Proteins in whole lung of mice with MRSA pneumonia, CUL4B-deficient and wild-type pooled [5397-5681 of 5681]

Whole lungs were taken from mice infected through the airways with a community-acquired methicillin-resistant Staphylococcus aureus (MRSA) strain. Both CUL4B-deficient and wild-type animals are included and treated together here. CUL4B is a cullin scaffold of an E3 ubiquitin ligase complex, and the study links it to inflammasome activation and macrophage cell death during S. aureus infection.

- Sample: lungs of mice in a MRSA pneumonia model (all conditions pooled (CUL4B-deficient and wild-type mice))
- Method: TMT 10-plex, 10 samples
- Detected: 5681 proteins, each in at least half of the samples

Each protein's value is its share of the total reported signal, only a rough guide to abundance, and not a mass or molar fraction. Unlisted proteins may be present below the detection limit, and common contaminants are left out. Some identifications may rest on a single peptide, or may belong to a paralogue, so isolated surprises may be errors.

gene,protein_id,name,amount (ppm),found_in
Dhrs7b,Q99J47,Dehydrogenase/reductase SDR family member 7B,3.1,10/10
Plp2,Q9R1Q7,Proteolipid protein 2,3.1,10/10
Gpsm1,F6SX81,G-protein-signaling modulator 1,3.1,10/10
Ctrb1,Q9CR35,Chymotrypsinogen B,3.1,10/10
Rcbtb1,A0A0R4J025,RCC1 and BTB domain-containing protein 1,3.1,10/10
Ntpcr,Q9CQA9,Cancer-related nucleoside-triphosphatase homolog,3.1,10/10
Ppt2,F6SPQ1,Lysosomal thioesterase PPT2,3,10/10
Scin,Q60604,Scinderin,3,10/10
Ankrd17,E9Q804,Ankyrin repeat domain-containing protein 17,3,10/10
Ccny,Q8BGU5,Cyclin-Y,3,10/10
Igkv12-89,A0A0G2JGW8,Immunoglobulin kappa chain variable 12-89,3,10/10
Tie1,Q06806,Tyrosine-protein kinase receptor Tie-1,3,10/10
Zfyve16,Q80U44,Zinc finger FYVE domain-containing protein 16,3,10/10
Dpt,Q9QZZ6,Dermatopontin,3,10/10
Svep1,A2AVA0,"Sushi, von Willebrand factor type A, EGF and pentraxin domain-containing protein 1",3,10/10
Usp33,A0A0H2UKB8,Ubiquitin carboxyl-terminal hydrolase,3,10/10
Tmlhe,Q91ZE0,"Trimethyllysine dioxygenase, mitochondrial",3,10/10
Mansc1,Q9CR33,MANSC domain-containing protein 1,3,10/10
Ube2b,P63147,Ubiquitin-conjugating enzyme E2 B,3,10/10
Phkg2,D6RG71,"Phosphorylase b kinase gamma catalytic chain, liver/testis isoform",2.9,10/10
Hrc,G5E8J6,Histidine-rich calcium-binding protein,2.9,10/10
Mrps14,D3Z2K2,"28S ribosomal protein S14, mitochondrial",2.9,10/10
Nckap5,Q6NZK2,NCK-associated protein 5,2.9,10/10
Ehbp1l1,E9QP49,EH domain-binding protein 1-like protein 1,2.9,10/10
Meig1,A2AJG4,Meiosis-expressed gene 1 protein,2.9,10/10
Ppp1r1b,Q60829,Protein phosphatase 1 regulatory subunit 1B,2.9,10/10
Mrpl9,Q99N94,Large ribosomal subunit protein bL9m,2.9,10/10
Tia1,P52912,Cytotoxic granule associated RNA binding protein TIA1,2.9,10/10
Abhd10,Q6PE15,"Palmitoyl-protein thioesterase ABHD10, mitochondrial",2.9,10/10
Chuk,E9Q605,I-kappa-B kinase,2.9,10/10
Fosl2,P47930,Fos-related antigen 2,2.9,10/10
Rasal2,E9PW37,RAS protein activator-like 2,2.9,10/10
Rasgrp2,Q9QUG9,RAS guanyl-releasing protein 2,2.9,10/10
Rrp9,Q91WM3,U3 small nucleolar RNA-interacting protein 2,2.9,10/10
Vasn,Q9CZT5,Vasorin,2.9,10/10
Grk5,Q8VEB1,G protein-coupled receptor kinase 5,2.9,10/10
Fcgrt,Q6PKB0,Fcgrt protein,2.9,10/10
Map3k2,G5E8L8,Mitogen-activated protein kinase kinase kinase 2,2.9,10/10
Nudt13,A0A286YE01,"NAD(P)H pyrophosphatase NUDT13, mitochondrial",2.9,10/10
Stk11,E9Q811,Serine/threonine-protein kinase STK11,2.8,10/10
Cep85l,A0A1W2P884,Centrosomal protein of 85 kDa-like,2.8,10/10
Mettl2,Q8BMK1,tRNA N(3)-cytidine methyltransferase METTL2,2.8,10/10
Relb,Q8K220,Relb protein,2.8,10/10
Lrrc58,Q3UGP9,Leucine-rich repeat-containing protein 58,2.8,10/10
Dipk2a,Q3USZ8,Divergent protein kinase domain 2A,2.8,10/10
Vars2,Q3U2A8,"Valine--tRNA ligase, mitochondrial",2.8,10/10
Cog3,Q8CI04,Conserved oligomeric Golgi complex subunit 3,2.8,10/10
Glrx2,Q923X4,"Glutaredoxin-2, mitochondrial",2.8,10/10
Adap2,Q8R2V5,Arf-GAP with dual PH domain-containing protein 2,2.8,10/10
Chd1l,Q9CXF7,Chromodomain-helicase-DNA-binding protein 1-like,2.7,10/10
Scara5,Q8K299,Scavenger receptor class A member 5,2.7,10/10
Naa80,Q9R123,N-alpha-acetyltransferase 80,2.7,10/10
Pbld2,Q9CXN7,Phenazine biosynthesis-like domain-containing protein 2,2.7,10/10
Them6,Q80ZW2,Protein THEM6,2.7,10/10
Armh3,Q6PD19,Armadillo-like helical domain-containing protein 3,2.7,10/10
Sgce,E9PX46,Epsilon-sarcoglycan,2.7,10/10
Lrrc41,Q8K1C9,Leucine-rich repeat-containing protein 41,2.7,10/10
Dhodh,O35435,"Dihydroorotate dehydrogenase (quinone), mitochondrial",2.7,10/10
Kdm6a,O70546,Lysine-specific demethylase 6A,2.7,10/10
Sft2d2,A0A0A6YX21,Vesicle transport protein,2.7,10/10
Ptbp2,Q91Z31,Polypyrimidine tract-binding protein 2,2.7,10/10
Abitram,Q80ZQ9,Protein Abitram,2.7,10/10
Cdk17,Q8K0D0,Cyclin-dependent kinase 17,2.7,10/10
Fgl2,P12804,Fibroleukin,2.7,10/10
Celsr3,A0A0A6YX12,Cadherin EGF LAG seven-pass G-type receptor 3,2.7,10/10
Clcn7,A0A3B2W4I8,H(+)/Cl(-) exchange transporter 7,2.7,10/10
Leo1,Q5XJE5,RNA polymerase-associated protein LEO1,2.7,10/10
Mt3,P28184,Metallothionein-3,2.7,10/10
Zfp646,A0A0U1RNR6,Zinc finger protein 646,2.6,10/10
Dhx32,D3Z4E3,Putative pre-mRNA-splicing factor ATP-dependent RNA helicase DHX32,2.6,10/10
Egflam,Q4VBE4,Pikachurin,2.6,10/10
Nmd3,Q99L48,60S ribosomal export protein NMD3,2.6,10/10
Kxd1,E9Q4P0,KxDL motif-containing protein 1,2.6,10/10
Stx17,Q9D614,Syntaxin-17,2.6,10/10
Wwtr1,Q9EPK5,WW domain-containing transcription regulator protein 1,2.6,10/10
Agap1,Q8BXK8,"Arf-GAP with GTPase, ANK repeat and PH domain-containing protein 1",2.6,10/10
Cybc1,Q3TYS2,Cytochrome b-245 chaperone 1,2.6,10/10
Ppp1r8,Q8R3G1,Nuclear inhibitor of protein phosphatase 1,2.6,10/10
Ms4a4a,A0A087WRT7,"Membrane-spanning 4-domains, subfamily A, member 4A",2.6,10/10
Abcb7,Q61102,"Iron-sulfur clusters transporter ABCB7, mitochondrial",2.5,10/10
Ints12,Q9D168,Integrator complex subunit 12,2.5,10/10
Rtkn,D3Z7S7,Rhotekin,2.5,10/10
Stn1,Q3UXU8,CST complex subunit STN1,2.5,10/10
Slc9a1,Q61165,Sodium/hydrogen exchanger 1,2.5,10/10
Cxcl5,P50228,C-X-C motif chemokine 5,2.5,10/10
Bptf,E9Q6A7,Bromodomain PHD finger transcription factor,2.5,10/10
Nfxl1,E9Q8I7,"Nuclear transcription factor, X-box-binding-like 1",2.5,10/10
Sap30l,Q5SQF8,Histone deacetylase complex subunit SAP30L,2.4,10/10
Q9D9H8,Q9D9H8,Mitochondrial protein C2orf69 homolog,2.4,10/10
Mios,Q8VE19,GATOR2 complex protein MIOS,2.4,10/10
Wapl,Q65Z40,Wings apart-like protein homolog,2.4,10/10
Polr2m,A0A3B2WBC6,DNA-directed RNA polymerase II subunit GRINL1A,2.4,10/10
Minpp1,Q9Z2L6,Multiple inositol polyphosphate phosphatase 1,2.4,10/10
Stk25,Q9Z2W1,Serine/threonine-protein kinase 25,2.4,10/10
Ndufaf3,Q9JKL4,NADH dehydrogenase [ubiquinone] 1 alpha subcomplex assembly factor 3,2.4,10/10
Lmbrd1,Q8K0B2,Lysosomal cobalamin transport escort protein LMBD1,2.4,10/10
Polr2d,Q9D7M8,DNA-directed RNA polymerase II subunit RPB4,2.3,10/10
Gsdme,E9Q5V3,Gasdermin-E,2.3,10/10
Itm2c,Q91VK4,Integral membrane protein 2C,2.3,10/10
Fem1aa,Q9Z2G1,Protein fem-1 homolog A-A,2.3,10/10
Pitpnm3,Q3UHE1,Membrane-associated phosphatidylinositol transfer protein 3,2.3,10/10
Nrm,Q8VC65,Nurim,2.3,10/10
Wiz,O88286,Protein Wiz,2.3,10/10
Zbtb7a,D3YVF8,Zinc finger and BTB domain-containing protein 7A,2.3,10/10
Jagn1,Q5XKN4,Protein jagunal homolog 1,2.3,10/10
Mrps7,Q80X85,Small ribosomal subunit protein uS7m,2.3,10/10
Rad9a,Q9Z0F6,Cell cycle checkpoint control protein RAD9A,2.3,10/10
Alg11,Q3TZM9,"GDP-Man:Man(3)GlcNAc(2)-PP-Dol alpha-1,2-mannosyltransferase",2.3,10/10
Sil1,A0A494B9H1,Nucleotide exchange factor SIL1,2.3,10/10
Cog6,Q8R3I3,Conserved oligomeric Golgi complex subunit 6,2.3,10/10
Mta1,Q8K4B0,Metastasis-associated protein MTA1,2.3,10/10
Spns1,D3YTR6,Protein spinster homolog 1,2.3,10/10
Micu1,Q8VCX5,"Calcium uptake protein 1, mitochondrial",2.3,10/10
Sdf2,Q9DCT5,Stromal cell-derived factor 2,2.3,10/10
Fbxo2,Q80UW2,F-box only protein 2,2.2,10/10
Zyg11b,Q3UFS0,Protein zyg-11 homolog B,2.2,10/10
Scaf4,Q7TSH6,SR-related and CTD-associated factor 4,2.2,10/10
Lbh,Q9CX60,Protein LBH,2.2,10/10
Lias,Q99M04,"Lipoyl synthase, mitochondrial",2.2,10/10
Iglc1,A0A0G2JE99,Immunoglobulin lambda constant 1,2.2,10/10
Nle1,Q8VEJ4,Notchless protein homolog 1,2.2,10/10
Mid1ip1,Q9CQ20,Mid1-interacting protein 1,2.2,10/10
Nme5,Q99MH5,Nucleoside diphosphate kinase homolog 5,2.2,10/10
Ighv10-1,A0A0B4J1J6,Immunoglobulin heavy variable 10-1,2.2,10/10
Upf3b,Q3ULL6,UPF3 regulator of nonsense transcripts homolog B (yeast),2.2,10/10
Pptc7,Q6NVE9,Protein phosphatase PTC7 homolog,2.2,10/10
Khdrbs3,A0A2R8VJR4,"KH domain-containing, RNA-binding, signal transduction-associated protein 3",2.2,10/10
Fbxo3,A2BHN6,F-box only protein 3,2.2,10/10
Mtx1,P47802,Metaxin-1,2.2,10/10
Ift22,A0A0G2JF44,Intraflagellar transport protein 22 homolog,2.2,10/10
Apoo,Q9DCZ4,MICOS complex subunit Mic26,2.2,10/10
Selenom,Q8VHC3,Selenoprotein M,2.2,10/10
Mcat,Q8R3F5,"Malonyl-CoA-acyl carrier protein transacylase, mitochondrial",2.1,10/10
Xxylt1,Q3U4G3,Xyloside xylosyltransferase 1,2.1,10/10
Retsat,H3BJ51,"All-trans-retinol 13,14-reductase",2.1,10/10
Chka,F6S062,Choline kinase alpha,2.1,10/10
Wdr13,S4R225,WD repeat-containing protein 13,2.1,10/10
Glmp,H9H9R4,Glycosylated lysosomal membrane protein,2.1,10/10
Mapk11,Q9WUI1,Mitogen-activated protein kinase 11,2.1,10/10
Fam3a,I7HLV5,Novel protein,2.1,10/10
Mpdz,Q8VBX6,Multiple PDZ domain protein,2.1,10/10
Taf6,Q62311,Transcription initiation factor TFIID subunit 6,2.1,10/10
Capn5,O08688,Calpain-5,2.1,10/10
Ciao2b,A0A1D5RMI0,Cytosolic iron-sulfur assembly component 2B,2.1,10/10
Mylk2,Q8VCR8,"Myosin light chain kinase 2, skeletal/cardiac muscle",2.1,10/10
Ext2,P70428,Exostosin-2,2.1,10/10
Hes6,Q9JHE6,Transcription cofactor HES-6,2.1,10/10
Slc9a6,A1L3P4,Sodium/hydrogen exchanger 6,2.1,10/10
Gulp1,Q8K2A1,PTB domain-containing engulfment adapter protein 1,2.1,10/10
Adam8,E9Q359,Disintegrin and metalloproteinase domain-containing protein 8,2,10/10
Rab5if,Q9CQT9,GEL complex subunit OPTI,2,10/10
Nefm,P08553,Neurofilament medium polypeptide,2,10/10
Zdhhc5,Q8VDZ4,Palmitoyltransferase ZDHHC5,2,10/10
Card9,A2AIV8,Caspase recruitment domain-containing protein 9,2,10/10
Tmem260,Q8BMD6,Protein O-mannosyl-transferase TMEM260,2,10/10
Dnph1,Q80VJ3,5-hydroxymethyl-dUMP N-hydrolase,2,10/10
Dusp12,F7BAT9,Dual-specificity protein phosphatase 12,2,10/10
Ndel1,Q9ERR1,Nuclear distribution protein nudE-like 1,2,10/10
Myo10,F8VQB6,Unconventional myosin-X,1.9,10/10
Robo4,Q8C310,Roundabout homolog 4,1.9,10/10
Rnf13,A0A0G2JEM4,RING-type E3 ubiquitin transferase,1.9,10/10
Wdfy3,A0A1D5RLV7,WD repeat and FYVE domain-containing protein 3,1.9,10/10
Pam,E9Q704,Peptidyl-glycine alpha-amidating monooxygenase,1.9,10/10
Tmem9b,Q9JJR8,Transmembrane protein 9B,1.9,10/10
Rffl,Q6ZQM0,E3 ubiquitin-protein ligase rififylin,1.9,10/10
Jmy,Q9QXM1,Junction-mediating and -regulatory protein,1.9,10/10
Ccdc102a,Q3TMW1,Coiled-coil domain-containing protein 102A,1.9,10/10
Pam16,Q9CQV1,Mitochondrial import inner membrane translocase subunit TIM16,1.9,10/10
Gipc3,Q8R5M0,PDZ domain-containing protein GIPC3,1.9,10/10
Golim4,F6RUD1,Golgi integral membrane protein 4,1.9,10/10
Dnal4,Q8CDT8,Dynein light chain,1.9,10/10
Klhl9,Q6ZPT1,Kelch-like protein 9,1.8,10/10
Brms1,Q99N20,Breast cancer metastasis-suppressor 1 homolog,1.8,10/10
E0CYV9,E0CYV9,Uncharacterized protein C4orf54 homolog,1.8,10/10
Ssr3,Q9DCF9,Translocon-associated protein subunit gamma,1.8,10/10
H2-DMb1,Q31094,"Class II histocompatibility antigen, M beta 1 chain",1.8,10/10
Med16,Q6PGF3,Mediator of RNA polymerase II transcription subunit 16,1.8,10/10
Scyl2,Q8CFE4,SCY1-like protein 2,1.8,10/10
Nsmce3,Q9CPR8,Non-structural maintenance of chromosomes element 3 homolog,1.8,10/10
Susd6,Q8C0M5,Sushi domain-containing protein 6,1.8,10/10
Cd55b,Q61476,Complement decay-accelerating factor transmembrane isoform,1.8,10/10
Rcl1,A0A494BAM2,RNA 3'-terminal phosphate cyclase-like protein,1.8,10/10
Ncor2,Q9WU42,Nuclear receptor corepressor 2,1.8,10/10
Tmem41a,A0A338P6N6,Transmembrane protein 41A,1.8,10/10
Spats2,Q8K1N4,Spermatogenesis-associated serine-rich protein 2,1.7,10/10
Rnf39,A2RT81,Ring finger protein 39,1.7,10/10
Rcan1,Q9JHG6,Calcipressin-1,1.7,10/10
Sfxn2,Q925N2,Sideroflexin-2,1.7,10/10
Phaf1,Q922R1,Phagosome assembly factor 1,1.7,10/10
Cyld,Z4YJJ5,Deubiquitinating enzyme CYLD,1.7,10/10
Tspan4,A0A668KLD1,Tetraspanin-4,1.7,10/10
Nfkbib,Q60778,NF-kappa-B inhibitor beta,1.7,10/10
Polr3a,B2RXC6,DNA-directed RNA polymerase subunit,1.7,10/10
Q91WD4,Q91WD4,UPF0415 protein C7orf25 homolog,1.7,10/10
Nup62cl,A2AG11,Nucleoporin 62 C-terminal-like,1.7,10/10
Mybphl,Q5FW53,Myosin-binding protein H-like,1.7,10/10
Igfbp4,H3BLB7,Insulin-like growth factor-binding protein 4,1.7,10/10
Igf1r,E9QNX9,Tyrosine-protein kinase receptor,1.7,10/10
Rilpl1,A0A0G2JES6,RILP-like protein 1,1.7,10/10
Abca8b,Q8K440,ABC-type organic anion transporter ABCA8B,1.6,10/10
Gtpbp8,F6SMJ7,GTP-binding protein 8,1.6,10/10
Ppp1r14b,A0A494B933,Protein phosphatase 1 regulatory subunit 14B,1.6,10/10
Slc39a14,Q75N73,Metal cation symporter ZIP14,1.6,10/10
Obscn,A0A1W2P6H1,Non-specific serine/threonine protein kinase,1.6,10/10
Osbpl5,Q9ER64,Oxysterol-binding protein-related protein 5,1.6,10/10
Oas1a,P11928,2'-5'-oligoadenylate synthase 1A,1.6,10/10
Anxa9,Q9JHQ0,Annexin A9,1.6,10/10
Atad1,Q9D5T0,Outer mitochondrial transmembrane helix translocase,1.6,10/10
Anapc4,Q91W96,Anaphase-promoting complex subunit 4,1.6,10/10
Tmed3,Q78IS1,Transmembrane emp24 domain-containing protein 3,1.6,10/10
Cwc25,A2A6F5,Pre-mRNA-splicing factor CWC25 homolog,1.5,10/10
Nectin2,P32507,Nectin-2,1.5,10/10
Helb,Q6NVF4,DNA helicase B,1.5,10/10
Scgb3a2,Q920H1,Secretoglobin family 3A member 2,1.5,10/10
Otulin,Q3UCV8,Ubiquitin thioesterase otulin,1.5,10/10
Spi1,P17433,Transcription factor PU.1,1.5,10/10
Coro2a,B1AVH5,Coronin,1.5,10/10
Nme7,Q9QXL8,Nucleoside diphosphate kinase homolog 7,1.5,10/10
Trim26,B8JJ56,Tripartite motif-containing protein 26,1.4,10/10
Irs2,P81122,Insulin receptor substrate 2,1.4,10/10
Clptm1l,Q8BXA5,Lipid scramblase CLPTM1L,1.4,10/10
Elavl2,B1AXZ5,ELAV-like protein,1.4,9/10
Traf3,Q3UHJ1,TNF receptor-associated factor,1.4,10/10
Lamb3,Q61087,Laminin subunit beta-3,1.3,10/10
Rac3,P60764,Ras-related C3 botulinum toxin substrate 3,1.3,10/10
Ighv2-2,A0A075B5P8,Immunoglobulin heavy variable 2-2,1.3,10/10
Nifk,Q91VE6,MKI67 FHA domain-interacting nucleolar phosphoprotein,1.3,10/10
Dars2,Q8BIP0,"Aspartate--tRNA ligase, mitochondrial",1.3,10/10
Capn7,Q9R1S8,Calpain-7,1.3,10/10
Tsc2,A0A2I3BPP1,Tuberin,1.3,10/10
P01626,P01626,Ig kappa chain V-II region MOPC 167,1.3,10/10
Itpkc,Q7TS72,Inositol-trisphosphate 3-kinase C,1.3,10/10
Cela2a,P05208,Chymotrypsin-like elastase family member 2A,1.2,10/10
Xirp1,A0A571BDS0,Xin actin-binding repeat-containing protein 1,1.2,10/10
Usf1,E0CYP7,Upstream stimulatory factor 1,1.2,10/10
Fbp2,P70695,"Fructose-1,6-bisphosphatase isozyme 2",1.2,10/10
Tprkb,Q8QZZ7,EKC/KEOPS complex subunit Tprkb,1.2,10/10
Supv3l1,Q80YD1,"ATP-dependent RNA helicase SUPV3L1, mitochondrial",1.2,10/10
Ep300,B2RWS6,Histone acetyltransferase p300,1.2,10/10
Prepl,Q8C167,Prolyl endopeptidase-like,1.2,10/10
Arhgap21,A0A0A0MQE8,Rho GTPase-activating protein 21,1.2,10/10
Itgb1bp2,Q9R000,Integrin beta-1-binding protein 2,1.2,10/10
Nsrp1,Q5NCR9,Nuclear speckle splicing regulatory protein 1,1.2,10/10
Prkg2,E9QPH0,cGMP-dependent protein kinase,1.2,10/10
Phyh,O35386,"Phytanoyl-CoA dioxygenase, peroxisomal",1.2,10/10
Rnf157,A2AAP0,RING-type E3 ubiquitin transferase,1.2,10/10
Mmp2,P33434,72 kDa type IV collagenase,1.1,10/10
Meis2,P97367,Homeobox protein Meis2,1.1,10/10
Naalad2,Q9CZR2,N-acetylated-alpha-linked acidic dipeptidase 2,1.1,10/10
Gstcd,Q5RL51,Glutathione S-transferase C-terminal domain-containing protein,1.1,10/10
Slc1a4,O35874,Neutral amino acid transporter A,1.1,10/10
Lrp4,Q8VI56,Low-density lipoprotein receptor-related protein 4,1.1,10/10
Q8BGC1,Q8BGC1,UPF0489 protein C5orf22 homolog,1.1,10/10
Chmp4c,A0A0A6YWM4,Charged multivesicular body protein 4c,1.1,10/10
Trrap,Q80YV3,Transformation/transcription domain-associated protein,1,10/10
Rsl24d1,Q99L28,Probable ribosome biogenesis protein RLP24,1,10/10
Fcgr2b,A0A0B4J1E6,"Fc receptor, IgG, low affinity IIb",1,10/10
Mrpl55,Q9CZ83,Large ribosomal subunit protein mL55,1,10/10
Ero1b,A0A1Y7VNF4,ERO1-like protein beta,0.98,10/10
Rgs6,A0A087WQG6,Regulator of G-protein-signaling 6,0.98,10/10
Spast,A0A3B2WC92,Spastin,0.97,10/10
Etnk1,Q9D4V0,Ethanolamine kinase 1,0.94,10/10
Ighv1-39,A0A075B5V5,Immunoglobulin heavy variable 1-39,0.93,10/10
Ankzf1,Q80UU1,tRNA endonuclease ANKZF1,0.93,10/10
Trpc4ap,Q9JLV2,Short transient receptor potential channel 4-associated protein,0.9,10/10
Itga9,B8JK39,Integrin alpha-9,0.9,10/10
Slc31a2,Q9CPU9,Protein SLC31A2,0.9,10/10
Tnfrsf9,A2A888,Tumor necrosis factor receptor superfamily member 9,0.86,10/10
Cfhr1,Q61406,Complement factor H-related 1,0.86,10/10
Rsad2,Q8CBB9,S-adenosylmethionine-dependent nucleotide dehydratase RSAD2,0.84,10/10
Ufsp1,A0A5F8MQD2,Ufm1-specific protease 1,0.84,10/10
Aatk,B1AZF3,Serine/threonine-protein kinase LMTK1,0.79,10/10
Timm10,P62073,Mitochondrial import inner membrane translocase subunit Tim10,0.77,10/10
Timm8b,P62077,Mitochondrial import inner membrane translocase subunit Tim8 B,0.75,10/10
Lemd3,E9QP59,Inner nuclear membrane protein Man1,0.68,10/10
Bche,Q03311,Cholinesterase,0.67,10/10
Tbck,Q8BM85,TBC domain-containing protein kinase-like protein,0.66,10/10
Mettl1,Q9Z120,tRNA (guanine-N(7)-)-methyltransferase,0.64,10/10
H2-Q6,P79568,Class Ib MHC antigen Qa-2,0.61,10/10
Phf23,Q8BSN5,PHD finger protein 23,0.6,10/10
Schip1,A0A0A6YXQ5,Schwannomin-interacting protein 1,0.59,10/10
Ints4,Q8CIM8,Integrator complex subunit 4,0.58,10/10
Nelfa,Q8BG30,Negative elongation factor A,0.54,10/10
Uevld,Q3U1V6,Ubiquitin-conjugating enzyme E2 variant 3,0.47,10/10
Sema4g,Q9WUH7,Semaphorin-4G,0.44,10/10